## HexCer 40:1;O2

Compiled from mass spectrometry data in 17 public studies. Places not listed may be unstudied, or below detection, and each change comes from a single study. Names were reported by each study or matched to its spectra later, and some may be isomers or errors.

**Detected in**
• blood plasma (Homo sapiens)  2 studies
• skeletal muscle (Danio rerio)  1 study
• tongue (Homo sapiens)  1 study
• 22Rv1 cells (Homo sapiens)  1 study
• frontal cortex (Homo sapiens)  1 study
• RCC4 cells (Homo sapiens)  1 study
• adrenal gland (Mus musculus)  1 study
• brain (Mus musculus)  1 study
• brown adipose tissue (Mus musculus)  1 study
• feces (Mus musculus)  1 study
• retina (Mus musculus)  1 study
• adipose tissue (Mus musculus)  1 study
• liver (Mus musculus)  1 study
• cerebral cortex (Mus musculus)  1 study
• blood serum (Rattus norvegicus)  1 study
• blood plasma (Rattus norvegicus)  1 study
• gastrocnemius muscle (Rattus norvegicus)  1 study
• kidney (Rattus norvegicus)  1 study
• lung (Rattus norvegicus)  1 study
• liver (Rattus norvegicus)  1 study
• brown adipose tissue (Rattus norvegicus)  1 study
• white adipose tissue (Rattus norvegicus)  1 study
• optic chiasm (Xenopus laevis)  1 study
• optic tectum (Xenopus laevis)  1 study

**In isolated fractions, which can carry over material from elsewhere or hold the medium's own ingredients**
• frontal cortex, extracellular vesicles (Homo sapiens)  1 study
• heart, mitochondria (Mus musculus)  1 study
• skeletal muscle, mitochondria (Mus musculus)  1 study